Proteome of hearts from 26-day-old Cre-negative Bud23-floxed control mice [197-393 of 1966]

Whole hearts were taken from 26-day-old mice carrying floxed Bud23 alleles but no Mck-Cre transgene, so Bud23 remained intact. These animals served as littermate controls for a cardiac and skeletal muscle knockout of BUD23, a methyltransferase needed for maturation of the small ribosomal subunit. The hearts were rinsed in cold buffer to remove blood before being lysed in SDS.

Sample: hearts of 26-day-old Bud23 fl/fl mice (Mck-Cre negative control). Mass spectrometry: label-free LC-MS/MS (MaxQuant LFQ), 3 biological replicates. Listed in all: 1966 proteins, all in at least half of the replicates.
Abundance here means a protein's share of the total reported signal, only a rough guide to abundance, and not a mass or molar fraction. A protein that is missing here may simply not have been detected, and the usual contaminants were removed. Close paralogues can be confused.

Peptidyl-prolyl cis-trans isomerase A (Ppia): 0.056%; NADH dehydrogenase [ubiquinone] iron-sulfur protein 5 (Ndufs5): 0.056%; Cytochrome c oxidase subunit 6A2, mitochondrial (Cox6a2): 0.056%; PDZ and LIM domain protein 5 (Pdlim5): 0.055%; NADH dehydrogenase [ubiquinone] 1 alpha subcomplex subunit 6 (Ndufa6): 0.053%; Carnitine O-acetyltransferase (Crat): 0.053%; Sorting and assembly machinery component 50 homolog (Samm50): 0.053%; Fibrinogen gamma chain (Fgg): 0.052%; Dystrophin (Dmd): 0.052%; Alpha-1-antitrypsin 1-2 (Serpina1b): 0.052%; Cytoplasmic dynein 1 heavy chain 1 (Dync1h1): 0.052%; ATP synthase F(1) complex subunit delta, mitochondrial (Atp5f1d): 0.052%; Acetyl-coenzyme A synthetase 2-like, mitochondrial (Acss1): 0.05%; Phosphatidylethanolamine-binding protein 1 (Pebp1): 0.05%.
EH domain-containing protein 2 (Ehd2): 0.05%; Apoptosis-inducing factor 1, mitochondrial (Aifm1): 0.049%; Alpha-2-HS-glycoprotein (Ahsg): 0.049%; Caveolae-associated protein 1 (Cavin1): 0.048%; ATP synthase peripheral stalk subunit F6, mitochondrial (Atp5pf): 0.048%; NADH dehydrogenase [ubiquinone] iron-sulfur protein 4, mitochondrial (Ndufs4): 0.047%; Methylmalonate-semialdehyde/malonate-semialdehyde dehydrogenase [acylating], mitochondrial (Aldh6a1): 0.047%; NADH dehydrogenase [ubiquinone] 1 beta subcomplex subunit 4 (Ndufb4): 0.047%; Annexin A2 (Anxa2): 0.046%; Nidogen-1 (Nid1): 0.046%; Talin-1 (Tln1): 0.046%; Prelamin-A/C (Lmna): 0.046%; High mobility group protein B1 (Hmgb1): 0.045%; ATP synthase F(0) complex subunit 8 (Mtatp8): 0.045%.
Aldo-keto reductase family 1 member B1 (Akr1b1): 0.044%; Acyl-coenzyme A thioesterase 13 (Acot13): 0.044%; Exportin-2 (Cse1l): 0.043%; Collagen alpha-1(VI) chain (Col6a1): 0.043%; Histone H1.4 (H1-4): 0.043%; Filamin-A (Flna): 0.043%; Alpha-actinin-1 (Actn1): 0.042%; Bifunctional epoxide hydrolase 2 (Ephx2): 0.042%; Junction plakoglobin (Jup): 0.042%; NADH dehydrogenase [ubiquinone] 1 beta subcomplex subunit 5, mitochondrial (Ndufb5): 0.041%; Caveolin-1 (Cav1): 0.041%; NADH dehydrogenase [ubiquinone] 1 alpha subcomplex subunit 5 (Ndufa5): 0.04%; Mitochondrial carrier homolog 2 (Mtch2): 0.04%; Tubulin alpha-4A chain (Tuba4a): 0.04%.
Hydroxysteroid dehydrogenase-like protein 2 (Hsdl2): 0.04%; Protein disulfide-isomerase A3 (Pdia3): 0.039%; Laminin subunit beta-1 (Lamb1): 0.039%; Histone-lysine N-methyltransferase Smyd1 (Smyd1): 0.039%; NADH dehydrogenase [ubiquinone] 1 beta subcomplex subunit 8, mitochondrial (Ndufb8): 0.039%; Nebulette (Nebl): 0.039%; Fibrinogen alpha chain (Fga): 0.038%; Nascent polypeptide-associated complex subunit alpha, muscle-specific form (Naca): 0.037%; Rab GDP dissociation inhibitor beta (Gdi2): 0.037%; Sodium/potassium-transporting ATPase subunit beta-1 (Atp1b1): 0.037%; Aldehyde dehydrogenase, mitochondrial (Aldh2): 0.037%; Fibrillin-1 (Fbn1): 0.037%; Delta(3,5)-Delta(2,4)-dienoyl-CoA isomerase, mitochondrial (Ech1): 0.036%; Heat shock protein beta-1 (Hspb1): 0.035%.
Galectin-1 (Lgals1): 0.035%; Moesin (Msn): 0.035%; Cytochrome c oxidase subunit 5B, mitochondrial (Cox5b): 0.033%; Malignant T-cell-amplified sequence 1 (Mcts1): 0.033%; Profilin-1 (Pfn1): 0.033%; Heterogeneous nuclear ribonucleoproteins A2/B1 (Hnrnpa2b1): 0.033%; NADH dehydrogenase [ubiquinone] 1 subunit C2 (Ndufc2): 0.032%; Carbonic anhydrase 2 (Ca2): 0.032%; Atypical kinase COQ8A, mitochondrial (Coq8a): 0.031%; Complement C3 (C3): 0.031%; Cofilin-1 (Cfl1): 0.031%; Peroxiredoxin-6 (Prdx6): 0.031%; Pregnancy zone protein (Pzp): 0.031%; NADH dehydrogenase [ubiquinone] 1 beta subcomplex subunit 7 (Ndufb7): 0.031%.
Isovaleryl-CoA dehydrogenase, mitochondrial (Ivd): 0.031%; Superoxide dismutase [Cu-Zn] (Sod1): 0.031%; Catenin alpha-1 (Ctnna1): 0.031%; Cytochrome c oxidase subunit 7A2, mitochondrial (Cox7a2): 0.03%; Hexokinase-2 (Hk2): 0.03%; EH domain-containing protein 1 (Ehd1): 0.03%; Lactoylglutathione lyase (Glo1): 0.03%; Mitochondrial proton/calcium exchanger protein (Letm1): 0.029%; Small ribosomal subunit protein uS2 (Rpsa): 0.029%; Mitochondrial carnitine/acylcarnitine carrier protein (Slc25a20): 0.029%; Carboxylesterase 1C (Ces1c): 0.029%; NADH dehydrogenase [ubiquinone] iron-sulfur protein 7, mitochondrial (Ndufs7): 0.029%; NADH dehydrogenase [ubiquinone] 1 alpha subcomplex subunit 2 (Ndufa2): 0.029%; Methanethiol oxidase (Selenbp1/Selenbp2): 0.028%.
von Willebrand factor A domain-containing protein 8 (Vwa8): 0.028%; Creatine kinase B-type (Ckb): 0.028%; Glutathione S-transferase Mu 2 (Gstm2): 0.028%; NADH dehydrogenase [ubiquinone] 1 alpha subcomplex subunit 3 (Ndufa3): 0.028%; Endoplasmin (Hsp90b1): 0.027%; Protein-glutamine gamma-glutamyltransferase 2 (Tgm2): 0.027%; Alpha-actinin-4 (Actn4): 0.027%; Natriuretic peptides A (Nppa): 0.027%; NADH dehydrogenase [ubiquinone] iron-sulfur protein 6, mitochondrial (Ndufs6): 0.027%; Cytochrome c oxidase subunit 7C, mitochondrial (Cox7c): 0.027%; ATP synthase F(0) complex subunit j, mitochondrial (Atp5mj): 0.027%; Aldehyde dehydrogenase X, mitochondrial (Aldh1b1): 0.027%; Elongation factor 1-gamma (Eef1g): 0.027%; Succinate dehydrogenase cytochrome b560 subunit, mitochondrial (Sdhc): 0.027%.
14-3-3 protein gamma (Ywhag): 0.026%; Tropomodulin-1 (Tmod1): 0.026%; ATP synthase F(1) complex subunit epsilon, mitochondrial (Atp5f1e): 0.026%; Heterogeneous nuclear ribonucleoprotein K (Hnrnpk): 0.026%; 14-3-3 protein zeta/delta (Ywhaz): 0.026%; MICOS complex subunit Mic19 (Chchd3): 0.026%; Ubiquitin-like modifier-activating enzyme 1 (Uba1): 0.026%; Serine protease inhibitor A3K (Serpina3k): 0.026%; 10 kDa heat shock protein, mitochondrial (Hspe1): 0.025%; Collagen alpha-2(VI) chain (Col6a2): 0.025%; Large ribosomal subunit protein uL4 (Rpl4): 0.025%; Lon protease homolog, mitochondrial (Lonp1): 0.025%; Fibronectin (Fn1): 0.025%; UTP--glucose-1-phosphate uridylyltransferase (Ugp2): 0.025%.
Pyruvate dehydrogenase protein X component, mitochondrial (Pdhx): 0.025%; 3-hydroxyisobutyryl-CoA hydrolase, mitochondrial (Hibch): 0.024%; Protein disulfide-isomerase (P4hb): 0.024%; Small ribosomal subunit protein RACK1 (Rack1): 0.024%; Myosin-11 (Myh11): 0.024%; Ubiquinone biosynthesis protein COQ9, mitochondrial (Coq9): 0.024%; Serine/threonine-protein phosphatase 2A 65 kDa regulatory subunit A alpha isoform (Ppp2r1a): 0.024%; Dynamin-like GTPase OPA1, mitochondrial (Opa1): 0.024%; ADP-ribose glycohydrolase MACROD1 (Macrod1): 0.024%; Eukaryotic initiation factor 4A-I (Eif4a1): 0.024%; 3-hydroxyisobutyrate dehydrogenase, mitochondrial (Hibadh): 0.024%; CDGSH iron-sulfur domain-containing protein 1 (Cisd1): 0.023%; Sorbin and SH3 domain-containing protein 2 (Sorbs2): 0.023%; Complex I assembly factor ACAD9, mitochondrial (Acad9): 0.023%.
3-hydroxyacyl-CoA dehydrogenase type-2 (Hsd17b10): 0.023%; NADH dehydrogenase [ubiquinone] 1 alpha subcomplex subunit 7 (Ndufa7): 0.023%; Methylcrotonoyl-CoA carboxylase subunit alpha, mitochondrial (Mccc1): 0.023%; Tubulin beta-5 chain (Tubb5): 0.023%; WD repeat-containing protein 1 (Wdr1): 0.023%; Caveolae-associated protein 2 (Cavin2): 0.023%; Glutathione S-transferase P 1 (Gstp1/Gstp2): 0.022%; F-actin-capping protein subunit alpha-2 (Capza2): 0.022%; NADH-ubiquinone oxidoreductase chain 1 (Mtnd1): 0.021%; Transthyretin (Ttr): 0.021%; Heterogeneous nuclear ribonucleoprotein U (Hnrnpu): 0.021%; C->U-editing enzyme APOBEC-2 (Apobec2): 0.021%; Large ribosomal subunit protein uL10 (Rplp0): 0.021%; Actin-binding LIM protein 1 (Ablim1): 0.021%.
Glutamate dehydrogenase 1, mitochondrial (Glud1): 0.021%; Laminin subunit beta-2 (Lamb2): 0.02%; ATP synthase F(0) complex subunit k, mitochondrial (Atp5mk): 0.02%; Dihydropyrimidinase-related protein 2 (Dpysl2): 0.02%; Heterogeneous nuclear ribonucleoprotein A3 (Hnrnpa3): 0.02%; MICOS complex subunit Mic26 (Apoo): 0.02%; Small ribosomal subunit protein uS3 (Rps3): 0.02%; Isoleucine--tRNA ligase, mitochondrial (Iars2): 0.02%; Heat shock 70 kDa protein 4 (Hspa4): 0.02%; Propionyl-CoA carboxylase beta chain, mitochondrial (Pccb): 0.02%; Cofilin-2 (Cfl2): 0.019%; Enoyl-CoA delta isomerase 2 (Eci2): 0.019%; Small ribosomal subunit protein eS4 (Rps4x): 0.019%; Guanine nucleotide-binding protein G(I)/G(S)/G(T) subunit beta-2 (Gnb2): 0.019%.
Lamin-B1 (Lmnb1): 0.019%; Peptidyl-prolyl cis-trans isomerase F, mitochondrial (Ppif): 0.019%; NADH dehydrogenase [ubiquinone] 1 beta subcomplex subunit 6 (Ndufb6): 0.019%; Metaxin-2 (Mtx2): 0.019%; Myopalladin (Mypn): 0.019%; Glutathione S-transferase Mu 1 (Gstm1): 0.019%; Branched-chain-amino-acid aminotransferase, mitochondrial (Bcat2): 0.019%; Hemopexin (Hpx): 0.019%; Inactive ADP-ribosyltransferase ARH2 (Adprhl1): 0.018%; Cadherin-2 (Cdh2): 0.018%; Ornithine aminotransferase, mitochondrial (Oat): 0.018%; Transketolase (Tkt): 0.018%; Calreticulin (Calr): 0.018%; NADH dehydrogenase [ubiquinone] 1 beta subcomplex subunit 3 (Ndufb3): 0.018%.
Transgelin-2 (Tagln2): 0.018%; Parkinson disease protein 7 homolog (Park7): 0.018%; Protein S100-A1 (S100a1): 0.018%; NADH-ubiquinone oxidoreductase chain 4 (Mtnd4): 0.017%; MICOS complex subunit Mic27 (Apool): 0.017%; Macrophage migration inhibitory factor (Mif): 0.017%; Glycerol-3-phosphate dehydrogenase [NAD(+)], cytoplasmic (Gpd1): 0.017%; Small ribosomal subunit protein eS8 (Rps8): 0.017%; Mannose-6-phosphate isomerase (Mpi): 0.017%; Cytosol aminopeptidase (Lap3): 0.017%; Destrin (Dstn): 0.017%; Heat shock protein beta-6 (Hspb6): 0.017%; NADH dehydrogenase [ubiquinone] 1 beta subcomplex subunit 11, mitochondrial (Ndufb11): 0.017%; Heat shock protein 75 kDa, mitochondrial (Trap1): 0.017%.
T-complex protein 1 subunit beta (Cct2): 0.017%; Inorganic pyrophosphatase 2, mitochondrial (Ppa2): 0.017%; Ras-related protein Rab-1A (Rab1a): 0.017%; Serine/threonine-protein phosphatase PP1-alpha catalytic subunit (Ppp1ca): 0.017%; Cytochrome b-c1 complex subunit 9 (Uqcr10): 0.016%; T-complex protein 1 subunit gamma (Cct3): 0.016%; Adenosine 5'-monophosphoramidase HINT1 (Hint1): 0.016%; Translationally-controlled tumor protein (Tpt1): 0.016%; Small ribosomal subunit protein eS7 (Rps7): 0.016%; ADP-ribosylation factor 5 (Arf5): 0.016%; 26S proteasome non-ATPase regulatory subunit 11 (Psmd11): 0.016%; F-actin-capping protein subunit beta (Capzb): 0.015%; Cadherin-13 (Cdh13): 0.015%; Prostaglandin E synthase 2 (Ptges2): 0.015%.
Talin-2 (Tln2): 0.015%.